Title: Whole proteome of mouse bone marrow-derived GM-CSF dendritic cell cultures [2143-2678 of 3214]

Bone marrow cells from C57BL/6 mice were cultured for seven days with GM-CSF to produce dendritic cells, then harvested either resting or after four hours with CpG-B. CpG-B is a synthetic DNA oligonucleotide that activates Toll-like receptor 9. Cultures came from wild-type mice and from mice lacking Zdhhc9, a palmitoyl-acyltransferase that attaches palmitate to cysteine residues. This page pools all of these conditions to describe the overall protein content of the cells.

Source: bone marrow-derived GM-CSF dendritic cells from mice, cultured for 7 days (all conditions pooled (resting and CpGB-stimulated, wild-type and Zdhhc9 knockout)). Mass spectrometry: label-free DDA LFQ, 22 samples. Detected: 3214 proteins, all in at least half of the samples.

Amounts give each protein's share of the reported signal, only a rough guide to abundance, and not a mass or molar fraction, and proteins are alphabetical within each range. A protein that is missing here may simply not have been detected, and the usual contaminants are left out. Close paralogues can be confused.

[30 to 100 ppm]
AP2-associated protein kinase 1 (Aak1); Iron-sulfur clusters transporter ABCB7, mitochondrial (Abcb7); Multidrug resistance-associated protein 1 (Abcc1); BRISC complex subunit Abraxas 2 (Abraxas2); Isobutyryl-CoA dehydrogenase, mitochondrial (Acad8); Arf-GAP with coiled-coil, ANK repeat and PH domain-containing protein 2 (Acap2); Acyl-CoA-binding domain-containing protein 5 (Acbd5); Peroxisomal acyl-coenzyme A oxidase 1 (Acox1); Lysosomal acid phosphatase (Acp2); Actin-like protein 6A (Actl6a); Aminoacylase-1 (Acy1); Disintegrin and metalloproteinase domain-containing protein 17 (Adam17); Gamma-adducin (Add3); Acireductone dioxygenase (Adi1); 2-aminoethanethiol dioxygenase (Ado); ADP-ribosylhydrolase ARH3 (Adprs).
Mitochondrial inner membrane m-AAA protease component AFG3L2 (Afg3l2); 1-acyl-sn-glycerol-3-phosphate acyltransferase delta (Agpat4); Protein ELYS (Ahctf1); S-adenosylhomocysteine hydrolase-like protein 1 (Ahcyl1); Ferroptosis suppressor protein 1 (Aifm2); GTP:AMP phosphotransferase AK3, mitochondrial (Ak3); A-kinase anchor protein 13 (Akap13); 5-aminolevulinate synthase, non-specific, mitochondrial (Alas1); Aldehyde dehydrogenase X, mitochondrial (Aldh1b1); Delta-1-pyrroline-5-carboxylate dehydrogenase, mitochondrial (Aldh4a1); Methylthioribulose-1-phosphate dehydratase (Apip); RNA helicase aquarius (Aqr); Serine/threonine-protein kinase A-Raf (Araf/Braf); ADP-ribosylation factor GTPase-activating protein 1 (Arfgap1); Brefeldin A-inhibited guanine nucleotide-exchange protein 1 (Arfgef1); Brefeldin A-inhibited guanine nucleotide-exchange protein 2 (Arfgef2).
ADP-ribosylation factor-like protein 2 (Arl2); Armadillo repeat-containing protein 10 (Armc10); Set1/Ash2 histone methyltransferase complex subunit ASH2 (Ash2l); Asparagine synthetase [glutamine-hydrolyzing] (Asns); Tether containing UBX domain for GLUT4 (Aspscr1); Arginyl-tRNA--protein transferase 1 (Ate1); Atlastin-2 (Atl2); Serine-protein kinase ATM (Atm); Renin receptor (Atp6ap2); V-type proton ATPase subunit d 2 (Atp6v0d2); Ataxin-2 (Atxn2); Ataxin-3 (Atxn3); Methylglutaconyl-CoA hydratase, mitochondrial (Auh); Tyrosine-protein kinase receptor UFO (Axl); BAG family molecular chaperone regulator 1 (Bag1); BAR/IMD domain-containing adapter protein 2 (Baiap2).
Bromodomain adjacent to zinc finger domain protein 1A (Baz1a); Pre-mRNA-splicing factor SPF27 (Bcas2); Branched-chain alpha-ketoacid dehydrogenase kinase (Bckdk); B-cell lymphoma/leukemia 10 (Bcl10); Bcl-2-like protein 11 (Bcl2l11); Beclin-1 (Becn1); BET1 homolog (Bet1); Protein bicaudal D homolog 2 (Bicd2); Dual E2 ubiquitin-conjugating enzyme/E3 ubiquitin-protein ligase BIRC6 (Birc6); Bleomycin hydrolase (Blmh); Vesicle transport protein SEC20 (Bnip1); Bromodomain-containing protein 4 (Brd4); Carbonic anhydrase 13 (Ca13); Carbonic anhydrase 4 (Ca4); Calcium-binding protein 39 (Cab39); Calcium/calmodulin-dependent protein kinase type 1 (Camk1).
Calcium/calmodulin-dependent protein kinase type II subunit delta (Camk2d); Calcium-regulated heat stable protein 1 (Carhsp1); Carbonyl reductase [NADPH] 1 (Cbr1); Carbonyl reductase [NADPH] 3 (Cbr3); Coiled-coil domain-containing protein 12 (Ccdc12); Coiled-coil domain-containing protein 124 (Ccdc124); CD177 antigen (Cd177); Cell surface glycoprotein CD200 receptor 1 (Cd200r1); Programmed cell death 1 ligand 1 (Cd274); CD2-associated protein (Cd2ap); CMRF35-like molecule 1 (Cd300lf); Tumor necrosis factor receptor superfamily member 5 (Cd40); Cyclin-dependent kinase 18 (Cdk18/Cdk16/Cdk17); Cyclin-dependent kinase 5 (Cdk5); CDK5 regulatory subunit-associated protein 3 (Cdk5rap3); CCAAT/enhancer-binding protein beta (Cebpb).
Charged multivesicular body protein 1a (Chmp1a); Charged multivesicular body protein 6 (Chmp6); Cytosolic iron-sulfur assembly component 2A (Ciao2a); CLIP-associating protein 2 (Clasp2); C-type lectin domain family 2 member D (Clec2d); C-type lectin domain family 4 member A (Clec4a); CAP-Gly domain-containing linker protein 1 (Clip1); Clustered mitochondria protein homolog (Cluh); Citramalyl-CoA lyase, mitochondrial (Clybl); COX assembly mitochondrial protein homolog (Cmc1); Cap-specific mRNA (nucleoside-2'-O-)-methyltransferase 1 (Cmtr1); CCR4-NOT transcription complex subunit 1 (Cnot1); 2',3'-cyclic-nucleotide 3'-phosphodiesterase (Cnp); COMM domain-containing protein 2 (Commd2); COMM domain-containing protein 5 (Commd5); COP9 signalosome complex subunit 3 (Cops3).
COP9 signalosome complex subunit 5 (Cops5); COP9 signalosome complex subunit 7b (Cops7b); Cleavage and polyadenylation specificity factor subunit 1 (Cpsf1); Cleavage and polyadenylation specificity factor subunit 2 (Cpsf2); Carnitine O-palmitoyltransferase 2, mitochondrial (Cpt2); Adapter molecule crk (Crk); Cytokine receptor common subunit beta (Csf2rb); Casein kinase II subunit alpha' (Csnk2a2); Casein kinase II subunit beta (Csnk2b); Cleavage stimulation factor subunit 1 (Cstf1); Cleavage stimulation factor subunit 3 (Cstf3); CTP synthase 1 (Ctps1); CTP synthase 2 (Ctps2); Cullin-2 (Cul2); Cullin-5 (Cul5); Cytoplasmic FMR1-interacting protein 2 (Cyfip2).
Cytochrome P450 20A1 (Cyp20a1); Cytochrome P450 4F3 (Cyp4f3); Lanosterol 14-alpha demethylase (Cyp51a1); Cytohesin-interacting protein (Cytip); Small ribosomal subunit protein mS29 (Dap3); Lipoamide acyltransferase component of branched-chain alpha-keto acid dehydrogenase complex, mitochondrial (Dbt); Delta(24)-sterol reductase (Dhcr24); 7-dehydrocholesterol reductase (Dhcr7); Dehydrogenase/reductase SDR family member 4 (Dhrs4); ATP-dependent RNA helicase DHX29 (Dhx29); Disco-interacting protein 2 homolog B (Dip2b); Exosome complex exonuclease RRP44 (Dis3); DnaJ homolog subfamily A member 3, mitochondrial (Dnaja3); DnaJ homolog subfamily B member 1 (Dnajb1); DnaJ homolog subfamily B member 6 (Dnajb6); DnaJ homolog subfamily C member 10 (Dnajc10).
DnaJ homolog subfamily C member 11 (Dnajc11); DnaJ homolog subfamily C member 9 (Dnajc9); Dedicator of cytokinesis protein 11 (Dock11); Zinc finger protein ubi-d4 (Dpf2); E3 ubiquitin-protein ligase DTX3L (Dtx3l); Probable rRNA-processing protein EBP2 (Ebna1bp2); Interferon-induced, double-stranded RNA-activated protein kinase (Eif2ak2); Translation initiation factor eIF2B subunit epsilon (Eif2b5); EARP and GARP complex-interacting protein 1 (Eipr1); Elongin-A (Eloa); Very long chain fatty acid elongase 1 (Elovl1); ER membrane protein complex subunit 4 (Emc4); Protein enabled homolog (Enah); Ectonucleoside triphosphate diphosphohydrolase 1 (Entpd1); Epsin-1 (Epn1); Epidermal growth factor receptor kinase substrate 8 (Eps8).
Erlin-1 (Erlin1); ERO1-like protein beta (Ero1b); Transcription factor ETV6 (Etv6); Exocyst complex component 1 (Exoc1); Exocyst complex component 5 (Exoc5); Oxaloacetate tautomerase Fahd2a, mitochondrial (Fahd2a); Fas apoptotic inhibitory molecule 1 (Faim); Protein FAM107B (Fam107b); Protein FAM114A2 (Fam114a2); Protein FAM136A (Fam136a); F-box only protein 6 (Fbxo6); Pre-mRNA 3'-end-processing factor FIP1 (Fip1l1); Flotillin-1 (Flot1); Flotillin-2 (Flot2); Fragile X messenger ribonucleoprotein 1 (Fmr1); Fibronectin (Fn1).
Fibronectin type-III domain-containing protein 3A (Fndc3a); Protein farnesyltransferase/geranylgeranyltransferase type-1 subunit alpha (Fnta); Protein FRG1 (Frg1); pre-rRNA 2'-O-ribose RNA methyltransferase FTSJ3 (Ftsj3); Tissue alpha-L-fucosidase (Fuca1); FXYD domain-containing ion transport regulator 5 (Fxyd5); FYN-binding protein 1 (Fyb1); GA-binding protein alpha chain (Gabpa); Polypeptide N-acetylgalactosaminyltransferase 2 (Galnt2); GTPase-activating protein and VPS9 domain-containing protein 1 (Gapvd1); Transcriptional repressor p66-beta (Gatad2b); Glycine amidinotransferase, mitochondrial (Gatm); Lysosomal acid glucosylceramidase (Gba1); 1,4-alpha-glucan-branching enzyme (Gbe1); Glutamate--cysteine ligase catalytic subunit (Gclc); Glycine cleavage system H protein, mitochondrial (Gcsh).
ADP-ribosylation factor-binding protein GGA2 (Gga2); Alpha-galactosidase A (Gla); Glutamine synthetase (Glul); Guanine nucleotide-binding protein subunit alpha-13 (Gna13); Guanine nucleotide-binding protein G(q) subunit alpha (Gnaq); Golgin subfamily A member 2 (Golga2); Golgin subfamily A member 5 (Golga5); Golgi phosphoprotein 3 (Golph3); Golgi SNAP receptor complex member 1 (Gosr1); Golgi SNAP receptor complex member 2 (Gosr2); Glycerophosphocholine phosphodiesterase GPCPD1 (Gpcpd1); COP9 signalosome complex subunit 1 (Gps1); Glycogen synthase kinase-3 alpha (Gsk3a); Glutathione S-transferase Mu 2 (Gstm2); Transcription initiation factor IIB (Gtf2b); General transcription factor IIF subunit 1 (Gtf2f1).
General transcription factor IIF subunit 2 (Gtf2f2); Guanylate kinase (Guk1); Histone acetyltransferase type B catalytic subunit (Hat1); Histone deacetylase 2 (Hdac2); E3 ubiquitin-protein ligase HECTD3 (Hectd3); 3-hydroxyisobutyryl-CoA hydrolase, mitochondrial (Hibch); Porphobilinogen deaminase (Hmbs); Protein Hook homolog 3 (Hook3); 3-keto-steroid reductase/17-beta-hydroxysteroid dehydrogenase 7 (Hsd17b7); Heat shock 70 kDa protein 14 (Hspa14); Heat shock 70 kDa protein 4L (Hspa4l); Isoamyl acetate-hydrolyzing esterase 1 homolog (Iah1); Interferon-induced 35 kDa protein homolog (Ifi35); Immunoglobulin-binding protein 1 (Igbp1); Inhibitor of nuclear factor kappa-B kinase subunit epsilon (Ikbke); NF-kappa-B essential modulator (Ikbkg).
2-hydroxyacyl-CoA lyase 2 (Ilvbl); Integrator complex subunit 3 (Ints3); Interleukin-1 receptor-associated kinase 4 (Irak4); Interferon regulatory factor 3 (Irf3); Interferon regulatory factor 4 (Irf4); Integrin alpha-1 (Itga1); Integrin alpha-4 (Itga4); Integrin alpha-5 (Itga5); Jupiter microtubule associated homolog 1 (Jpt1); Transcription factor JunB (Junb); Lysine-specific histone demethylase 1A (Kdm1a); Kinesin light chain 1 (Klc1); Importin subunit alpha-5 (Kpna1); Protein KRI1 homolog (Kri1); Kinectin (Ktn1); EKC/KEOPS complex subunit Lage3 (Lage3).
LanC-like protein 2 (Lancl2); La-related protein 4B (Larp4b); Low-density lipoprotein receptor (Ldlr); DNA ligase 1 (Lig1); Lysophosphatidylcholine acyltransferase 1 (Lpcat1); Leucine-rich repeat and calponin homology domain-containing protein 1 (Lrch1); Putative RNA-binding protein Luc7-like 1 (Luc7l); Cell growth-regulating nucleolar protein (Lyar); Mitotic spindle assembly checkpoint protein MAD2A (Mad2l1); Mitogen-activated protein kinase kinase kinase kinase 1 (Map4k1); MAP7 domain-containing protein 1 (Map7d1); Mitogen-activated protein kinase 9 (Mapk9); MAP kinase-activated protein kinase 3 (Mapkapk3); Methyl-CpG-binding domain protein 2 (Mbd2); Mast cell protease 8 (Mcpt8); Mitochondrial fission factor (Mff).
Alpha-1,3-mannosyl-glycoprotein 2-beta-N-acetylglucosaminyltransferase (Mgat1); Alpha-1,6-mannosyl-glycoprotein 2-beta-N-acetylglucosaminyltransferase (Mgat2); Misshapen-like kinase 1 (Mink1/Map4k4/Tnik); Protein MIX23 (Mix23); MMS19 nucleotide excision repair protein homolog (Mms19); Methylmalonyl-CoA mutase, mitochondrial (Mmut); Myeloid cell nuclear differentiation antigen-like protein (Mndal); MOB kinase activator 3A (Mob3a); MORC family CW-type zinc finger protein 3 (Morc3); Large ribosomal subunit protein uL15m (Mrpl15); Large ribosomal subunit protein bL21m (Mrpl21); Large ribosomal subunit protein mL39 (Mrpl39); Large ribosomal subunit protein uL4m (Mrpl4); Large ribosomal subunit protein mL65 (Mrps30); DNA mismatch repair protein Msh2 (Msh2); DNA mismatch repair protein Msh6 (Msh6).
Metastasis-associated protein MTA3 (Mta3); Phosphatidylinositol-3,5-bisphosphate 3-phosphatase MTMR6 (Mtmr6); Protein MTSS 1 (Mtss1); Metaxin-1 (Mtx1); Myelin expression factor 2 (Myef2); N-acetylglucosamine-1-phosphodiester alpha-N-acetylglucosaminidase (Nagpa); Gamma-soluble NSF attachment protein (Napg); RNA cytidine acetyltransferase (Nat10); ATP-dependent (S)-NAD(P)H-hydrate dehydratase (Naxd); Nuclear cap-binding protein subunit 2 (Ncbp2); Nuclear receptor coactivator 5 (Ncoa5); Nucleoporin NDC1 (Ndc1); NADH dehydrogenase [ubiquinone] 1 alpha subcomplex subunit 11 (Ndufa11); NADH dehydrogenase [ubiquinone] 1 alpha subcomplex subunit 6 (Ndufa6); Acyl carrier protein, mitochondrial (Ndufab1); NADH dehydrogenase [ubiquinone] 1 beta subcomplex subunit 3 (Ndufb3).
NADH dehydrogenase [ubiquinone] iron-sulfur protein 4, mitochondrial (Ndufs4); Serine/threonine-protein kinase Nek7 (Nek7); Sialidase-1 (Neu1); Nuclear factor of activated T-cells, cytoplasmic 2 (Nfatc2); NF-kappa-B inhibitor epsilon (Nfkbie); Nuclear transcription factor Y subunit alpha (Nfya); NIF3-like protein 1 (Nif3l1); Deaminated glutathione amidase (Nit1); NACHT, LRR and PYD domains-containing protein 3 (Nlrp3); NLR family member X1 (Nlrx1); NmrA-like family domain-containing protein 1 (Nmral1); Nucleolar protein 6 (Nol6); Nucleolar and coiled-body phosphoprotein 1 (Nolc1); Nucleolar protein 16 (Nop16); Neuropilin-2 (Nrp2); Cytosolic purine 5'-nucleotidase (Nt5c2).
Cytosolic 5'-nucleotidase 3A (Nt5c3a); NudC domain-containing protein 1 (Nudcd1); m7GpppN-mRNA hydrolase NUDT17 (Nudt17); Bis(5'-nucleosyl)-tetraphosphatase [asymmetrical] (Nudt2); Nuclear pore complex protein Nup107 (Nup107); Nucleoporin NUP35 (Nup35); Nucleoporin Nup37 (Nup37); Nucleoporin Nup43 (Nup43); Nuclear pore complex protein Nup50 (Nup50); Nuclear pore complex protein Nup85 (Nup85); Nuclear RNA export factor 1 (Nxf1); 2'-5'-oligoadenylate synthase 1A (Oas1a); OCIA domain-containing protein 1 (Ociad1); Calcium release-activated calcium channel protein 1 (Orai1); Protein OS-9 (Os9); Oxysterol-binding protein-related protein 11 (Osbpl11).
Oxysterol-binding protein-related protein 9 (Osbpl9); 3-oxoacyl-[acyl-carrier-protein] synthase, mitochondrial (Oxsm); Prolyl 4-hydroxylase subunit alpha-1 (P4ha1); Phosphofurin acidic cluster sorting protein 1 (Pacs1); Phosphoprotein associated with glycosphingolipid-enriched microdomains 1 (Pag1); Protein mono-ADP-ribosyltransferase PARP14 (Parp14); Protein mono-ADP-ribosyltransferase PARP4 (Parp4); Protein mono-ADP-ribosyltransferase PARP9 (Parp9); Beta-parvin (Parvb); Pre-B-cell leukemia transcription factor-interacting protein 1 (Pbxip1); Pyruvate carboxylase, mitochondrial (Pc); Phosphoenolpyruvate carboxykinase [GTP], mitochondrial (Pck2); Ethanolamine-phosphate cytidylyltransferase (Pcyt2); Protein RRP5 homolog (Pdcd11); Programmed cell death protein 4 (Pdcd4); PDZ and LIM domain protein 7 (Pdlim7).
Sister chromatid cohesion protein PDS5 homolog B (Pds5b); Pyridoxal-dependent decarboxylase domain-containing protein 1 (Pdxdc1); Plasmanylethanolamine desaturase 1 (Peds1); Proline-, glutamic acid- and leucine-rich protein 1 (Pelp1); Peroxisomal biogenesis factor 19 (Pex19); Prefoldin subunit 6 (Pfdn6); Serine/threonine-protein phosphatase PGAM5, mitochondrial (Pgam5); Peptidoglycan recognition protein 1 (Pglyrp1); Glycerol-3-phosphate phosphatase (Pgp); CDP-diacylglycerol--glycerol-3-phosphate 3-phosphatidyltransferase, mitochondrial (Pgs1); GPI-anchor transamidase component PIGT (Pigt); GPI-anchor transamidase component PIGU (Pigu); Phosphatidylinositol 4,5-bisphosphate 3-kinase catalytic subunit delta isoform (Pik3cd); Paired immunoglobulin-like type 2 receptor alpha (Pilra/Pilrb2); Peptidyl-prolyl cis-trans isomerase NIMA-interacting 4 (Pin4); Type 1 phosphatidylinositol 4,5-bisphosphate 4-phosphatase (Pip4p1).
Paired immunoglobulin-like receptor B (Pirb); Cytosolic phospholipase A2 (Pla2g4a); 1-phosphatidylinositol 4,5-bisphosphate phosphodiesterase eta-1 (Plch1); Phospholipid scramblase 3 (Plscr3); Polyribonucleotide nucleotidyltransferase 1, mitochondrial (Pnpt1); DNA polymerase delta subunit 2 (Pold2); Polymerase delta-interacting protein 3 (Poldip3); Inorganic pyrophosphatase 2, mitochondrial (Ppa2); Liprin-beta-2 (Ppfibp2); Protein phosphatase 1A (Ppm1a); Protein phosphatase 1B (Ppm1b); Protoporphyrinogen oxidase (Ppox); Serine/threonine-protein phosphatase 1 regulatory subunit 10 (Ppp1r10); E3 ubiquitin-protein ligase PPP1R11 (Ppp1r11); Nuclear inhibitor of protein phosphatase 1 (Ppp1r8); Serine/threonine-protein phosphatase 2A 56 kDa regulatory subunit epsilon isoform (Ppp2r5e).
Serine/threonine-protein phosphatase 4 regulatory subunit 1 (Ppp4r1); Serine/threonine-protein phosphatase 4 regulatory subunit 2 (Ppp4r2); Polyglutamine-binding protein 1 (Pqbp1); PML-RARA-regulated adapter molecule 1 (Pram1); 5'-AMP-activated protein kinase subunit beta-1 (Prkab1); cAMP-dependent protein kinase catalytic subunit beta (Prkacb); 5'-AMP-activated protein kinase subunit gamma-1 (Prkag1); Interferon-inducible double-stranded RNA-dependent protein kinase activator A (Prkra); Protein arginine N-methyltransferase 5 (Prmt5); Protein PRRC2C (Prrc2c); PC4 and SFRS1-interacting protein (Psip1); Proteasome subunit beta type-5 (Psmb5); Proteasome assembly chaperone 2 (Psmg2); Proline-serine-threonine phosphatase-interacting protein 1 (Pstpip1); Small ribosomal subunit protein mS39 (Ptcd3); Tyrosine-protein phosphatase non-receptor type 2 (Ptpn2).
Tyrosine-protein phosphatase non-receptor type 23 (Ptpn23); Tyrosine-protein phosphatase non-receptor type 9 (Ptpn9); Pyrroline-5-carboxylate reductase 3 (Pycr3); Partner of Y14 and mago (Pym1); Rab3 GTPase-activating protein catalytic subunit (Rab3gap1); Guanine nucleotide exchange factor for Rab-3A (Rab3il1); Ras-related protein Rab-9A (Rab9a); Rab GTPase-binding effector protein 2 (Rabep2); Rab GTPase-activating protein 1-like (Rabgap1l); UV excision repair protein RAD23 homolog A (Rad23a); Ras-related protein Rap-2a (Rap2a); Ras-related protein Rap-2c (Rap2c); Probable arginine--tRNA ligase, mitochondrial (Rars2); Ras GTPase-activating protein 3 (Rasa3); RNA-binding protein 15 (Rbm15); Pre-mRNA-splicing factor RBM22 (Rbm22).
RNA-binding protein 42 (Rbm42); RNA-binding motif, single-stranded-interacting protein 1 (Rbms1/Rbms3); Transcription factor p65 (Rela); Transcription factor RelB (Relb); RalBP1-associated Eps domain-containing protein 1 (Reps1); Regulator of G-protein signaling 10 (Rgs10); Regulator of G-protein signaling 14 (Rgs14); Chaperone Ric-8A (Ric8a); Regulator of microtubule dynamics protein 3 (Rmdn3); E3 ubiquitin-protein ligase RNF114 (Rnf114); Rho-associated protein kinase 2 (Rock2); Ribonucleoside-diphosphate reductase subunit M2 (Rrm2); RWD domain-containing protein 1 (Rwdd1); Myotubularin-related protein 5 (Sbf1); Selenocysteine lyase (Scly); SCY1-like protein 2 (Scyl2).
Protein transport protein Sec23A (Sec23a); SEC23-interacting protein (Sec23ip); Selenium-binding protein 2 (Selenbp2/Selenbp1); Selenoprotein F (Selenof); Selenoprotein S (Selenos); Thioredoxin reductase-like selenoprotein T (Selenot); Semaphorin-4A (Sema4a); Selenide, water dikinase 1 (Sephs1); Actin-histidine N-methyltransferase (Setd3); Sphingosine-1-phosphate phosphatase 1 (Sgpp1); Endophilin-B2 (Sh3glb2); Serine hydroxymethyltransferase, cytosolic (Shmt1); SID1 transmembrane family member 2 (Sidt2); Serine/threonine-protein kinase SIK3 (Sik3); Monocarboxylate transporter 1 (Slc16a1); Mitochondrial dicarboxylate carrier (Slc25a10).
Long-chain fatty acid transport protein 3 (Slc27a3); Equilibrative nucleoside transporter 3 (Slc29a3); Solute carrier family 35 member F6 (Slc35f6); High affinity cationic amino acid transporter 1 (Slc7a1); Cationic amino acid transporter 2 (Slc7a2); SAFB-like transcription modulator (Sltm); Mothers against decapentaplegic homolog 2 (Smad2/Smad3/Smad9); SWI/SNF complex subunit SMARCC1 (Smarcc1); Survival of motor neuron-related-splicing factor 30 (Smndc1); Sphingomyelin phosphodiesterase 4 (Smpd4); Sorting nexin-12 (Snx12); Ankyrin repeat domain-containing protein SOWAHC (Sowahc); Sp110 nuclear body protein (Sp110); Signal peptide peptidase-like 2A (Sppl2a); Serine palmitoyltransferase 2 (Sptlc2); SLIT-ROBO Rho GTPase-activating protein 2 (Srgap2).
Signal recognition particle 14 kDa protein (Srp14); Signal recognition particle subunit SRP54 (Srp54); Serine/arginine repetitive matrix protein 1 (Srrm1); Serine/arginine-rich splicing factor 9 (Srsf9); RNA polymerase II subunit A C-terminal domain phosphatase SSU72 (Ssu72); Signal transducing adapter molecule 2 (Stam2); Signal-transducing adaptor protein 1 (Stap1); Signal transducer and activator of transcription 5B (Stat5b); Stromal interaction molecule 1 (Stim1); Steryl-sulfatase (Sts); E3 ubiquitin-protein ligase CHIP (Stub1); Syntaxin-5 (Stx5); Succinate--CoA ligase [GDP-forming] subunit beta, mitochondrial (Suclg2); Supervillin (Svil); Symplekin (Sympk); Synaptojanin-1 (Synj1).
Synaptojanin-2-binding protein (Synj2bp); Transforming acidic coiled-coil-containing protein 1 (Tacc1); Threonine--tRNA ligase, mitochondrial (Tars2); TBC1 domain family member 10B (Tbc1d10b); TBC1 domain family member 22A (Tbc1d22a); TBC1 domain family member 8 (Tbc1d8); Serine/threonine-protein kinase TBK1 (Tbk1); F-box-like/WD repeat-containing protein TBL1XR1 (Tbl1xr1); Telomerase protein component 1 (Tep1); Transcription factor A, mitochondrial (Tfam); Transforming growth factor beta-1 proprotein (Tgfb1); Protein THEMIS2 (Themis2); THO complex subunit 1 (Thoc1); THO complex subunit 2 (Thoc2); THUMP domain-containing protein 1 (Thumpd1); tRNA (guanine(6)-N(2))-methyltransferase THUMP3 (Thumpd3).
Thy-1 membrane glycoprotein (Thy1); Nucleolysin TIAR (Tial1/Tia1); Fructose-2,6-bisphosphatase TIGAR (Tigar); Mitochondrial import inner membrane translocase subunit Tim23 (Timm23); Mitochondrial import inner membrane translocase subunit Tim9 (Timm9); TIP41-like protein (Tiprl); Toll-like receptor 13 (Tlr13); Calcium load-activated calcium channel (Tmco1); Transmembrane protein 214 (Tmem214); Cell cycle control protein 50A (Tmem30a); Transmembrane protein 41B (Tmem41b); Tumor necrosis factor receptor superfamily member 1B (Tnfrsf1b); Toll-interacting protein (Tollip); Target of Myb1 membrane trafficking protein (Tom1); Torsin-1A (Tor1a); Torsin-3A (Tor3a).
Trafficking protein particle complex subunit 11 (Trappc11); Trafficking protein particle complex subunit 12 (Trappc12); Tripartite motif-containing protein 14 (Trim14); tRNA (guanine(27)-N(2))-dimethyltransferase (Trmt1l); CCA tRNA nucleotidyltransferase 1, mitochondrial (Trnt1); Tetratricopeptide repeat protein 1 (Ttc1); Tubulin--tyrosine ligase-like protein 12 (Ttll12); Tubulin gamma-1 chain (Tubg1/Tubg2); UDP-N-acetylhexosamine pyrophosphorylase (Uap1); Ubiquitin-protein ligase E3A (Ube3a); UBX domain-containing protein 4 (Ubxn4); Uridine-cytidine kinase 2 (Uck2); Ubiquitin recognition factor in ER-associated degradation protein 1 (Ufd1); E3 UFM1-protein ligase 1 (Ufl1); Protein unc-45 homolog A (Unc45a); Ubiquitin carboxyl-terminal hydrolase 47 (Usp47).
Ubiquitin carboxyl-terminal hydrolase 8 (Usp8); Prefoldin subunit 3 (Vbp1); Deubiquitinating protein VCPIP1 (Vcpip1); Vacuolar protein sorting-associated protein 11 homolog (Vps11); Vacuolar protein sorting-associated protein 28 homolog (Vps28); VPS35 endosomal protein-sorting factor-like (Vps35l); Vacuolar protein-sorting-associated protein 36 (Vps36); Vacuolar protein sorting-associated protein 37C (Vps37c); Vacuolar protein sorting-associated protein 45 (Vps45); Vacuolar protein sorting-associated protein 53 homolog (Vps53); Serine/threonine-protein kinase VRK2 (Vrk2); WASH complex subunit 1 (Washc1); WASH complex subunit 4 (Washc4); WASH complex subunit 5 (Washc5); WD repeat and FYVE domain-containing protein 2 (Wdfy2); WD repeat-containing protein 11 (Wdr11).
WD repeat-containing protein 18 (Wdr18); WD repeat-containing protein 37 (Wdr37); WD repeat-containing protein 43 (Wdr43); WD repeat-containing protein 5 (Wdr5); Methylosome protein WDR77 (Wdr77); WD repeat-containing protein 81 (Wdr81); WD repeat-containing protein 91 (Wdr91); Pre-mRNA-splicing factor SYF1 (Xab2); Exportin-5 (Xpo5); Exportin-7 (Xpo7); ATP-dependent zinc metalloprotease YME1L1 (Yme1l1); YTH domain-containing family protein 2 (Ythdf2/Ythdf1); Zinc finger CCCH domain-containing protein 18 (Zc3h18); Zinc finger CCCH domain-containing protein 4 (Zc3h4); Zinc finger CCHC domain-containing protein 8 (Zcchc8); Zinc finger protein-like 1 (Zfpl1).
Zinc finger RNA-binding protein (Zfr); NFX1-type zinc finger-containing protein 1 (Znfx1); Centromere/kinetochore protein zw10 homolog (Zw10); Zinc finger ZZ-type and EF-hand domain-containing protein 1 (Zzef1).

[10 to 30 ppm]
Zinc phosphodiesterase ELAC protein 2 (Elac2); Exocyst complex component 3 (Exoc3); E3 ubiquitin-protein ligase Itchy (Itch); Kelch domain-containing protein 4 (Klhdc4).